== pco103560(319) (Protein P21) in Zea mays ==

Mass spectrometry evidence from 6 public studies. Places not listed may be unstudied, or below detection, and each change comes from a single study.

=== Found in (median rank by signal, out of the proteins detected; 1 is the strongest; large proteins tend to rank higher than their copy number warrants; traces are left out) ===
  leaf	rank 510 of 1700 (1 study)
  leaf (Zea mays with Bipolaris maydis)	rank 460 of 680 (1 study)
  root	rank 1100 of 2200 (1 study)

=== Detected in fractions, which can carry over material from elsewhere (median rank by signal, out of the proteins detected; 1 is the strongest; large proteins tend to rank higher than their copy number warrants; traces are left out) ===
  root apoplast, apoplastic fluid	rank 270 of 1200 (1 study)

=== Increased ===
  RuBisCO-depleted leaf extracts of maize inbred B73; drought (10 days) vs well-watered, in inbred B73: 3× (n=3)
  roots of greenhouse-grown maize plants inoculated with Andropogon virginicus soil rhizobiota; live vs autoclaved Andropogon inoculum, both under drought: 4.3× (n=3)